# Bos taurus Importin subunit alpha (KPNA2) [Q3SYV6]

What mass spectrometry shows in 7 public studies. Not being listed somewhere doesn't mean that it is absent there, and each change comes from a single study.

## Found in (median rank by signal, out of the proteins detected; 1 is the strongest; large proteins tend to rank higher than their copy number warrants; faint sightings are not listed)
* MDBK cells: rank 150 of 3100 (1 study)
* MDBK cells (Bos taurus with Caprine alphaherpesvirus 1): rank 160 of 3100 (1 study)
* 8-12 cell embryo: rank 520 of 1600 (1 study)
* blastocyst: rank 660 of 2200 (2 studies, 570 to 750)
* myoblasts: rank 1200 of 4800 (1 study)
* granulosa cells: rank 1200 of 4100 (1 study)
* 4-6 cell embryo: rank 870 of 1600 (1 study)
* embryo: rank 1200 of 1700 (1 study)
* testis: rank 2400 of 4400 (1 study)

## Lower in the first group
* conventional differentiation medium vs undifferentiated myoblasts in myoblast medium [primary bovine myoblast lines derived from skeletal muscle and expanded in culture]: 2.8× (n=2)